## Francisella tularensis FTN_1044, Threonine synthase

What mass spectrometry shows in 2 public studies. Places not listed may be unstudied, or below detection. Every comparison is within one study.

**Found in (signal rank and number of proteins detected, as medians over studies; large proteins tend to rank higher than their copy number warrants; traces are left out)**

* cultured cells — #230 of 1300 (1 study)

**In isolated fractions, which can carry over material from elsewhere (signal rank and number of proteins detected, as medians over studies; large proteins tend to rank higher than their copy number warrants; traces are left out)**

* cultured cells, membranes — #190 of 1100 (1 study)

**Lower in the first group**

* membrane-enriched fraction of Francisella tularensis subsp. novicida U112 cultures; lpxD1 null mutant vs wild type, both at 18 °C: 4.6× (n=3)